VAPA – Vesicle-associated membrane protein-associated protein A, Equus caballus

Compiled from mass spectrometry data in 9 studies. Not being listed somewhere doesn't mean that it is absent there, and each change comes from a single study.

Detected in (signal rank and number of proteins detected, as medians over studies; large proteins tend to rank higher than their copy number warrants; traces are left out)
myofibroblasts: #390 of 3200 (1 study)
sperm: #97 of 190 (2 studies, 80 to 110)
right ventricle: #720 of 4600 (1 study)
left ventricle: #640 of 3600 (2 studies, 500 to 780)
left atrium: #740 of 3100 (3 studies, 540 to 820)
superficial digital flexor tendon: #910 of 4600 (1 study)
right atrium: #850 of 3900 (2 studies, 770 to 930)
common digital extensor tendon: #860 of 3800 (1 study)
deep digital flexor tendon: #970 of 3900 (1 study)
endometrium: #830 of 2000 (1 study)
articular cartilage: #1900 of 3000 (1 study)